Title: Sus scrofa XP_020957938.1 platelet glycoprotein 4 isoform X2

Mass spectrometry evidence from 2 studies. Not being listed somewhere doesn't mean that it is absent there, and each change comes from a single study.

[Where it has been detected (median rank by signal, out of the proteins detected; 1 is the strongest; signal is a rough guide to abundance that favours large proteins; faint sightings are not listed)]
  heart  no. 510 of 1300 (2 studies, 480 to 530)
  skeletal muscle (thigh)  no. 710 of 1700 (1 study)
  skeletal muscle (upper arm)  no. 810 of 1600 (1 study)
  skeletal muscle  no. 1000 of 1800 (2 studies, 800 to 1200)